Small molecules identified in raw persimmon fruit (Diospyros kaki)

Frozen raw persimmon fruit was extracted with ethanol and profiled by reverse-phase liquid chromatography with tandem mass spectrometry in positive ion mode. Compound names come from matching fragment spectra to reference libraries, within a broad survey of foods.

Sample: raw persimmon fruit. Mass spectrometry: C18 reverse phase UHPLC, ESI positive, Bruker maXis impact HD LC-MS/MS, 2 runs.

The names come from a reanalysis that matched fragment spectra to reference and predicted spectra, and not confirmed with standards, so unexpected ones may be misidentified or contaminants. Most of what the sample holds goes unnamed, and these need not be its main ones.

- Riboflavin; found in 2 of 2 runs
- Tryptophan; found in 2 of 2 runs
- Citrulline; found in 1 of 2 runs
- Epigallocatechin; found in 1 of 2 runs
- Indolelactic acid; found in 1 of 2 runs
- N6-Succinyladenosine; found in 1 of 2 runs
- Pantothenic acid; found in 1 of 2 runs
- Tyrosine; found in 1 of 2 runs

Epigallocatechin fits persimmon, whose astringency comes from tannins built largely of gallocatechin-type units. Riboflavin and pantothenic acid are B vitamins.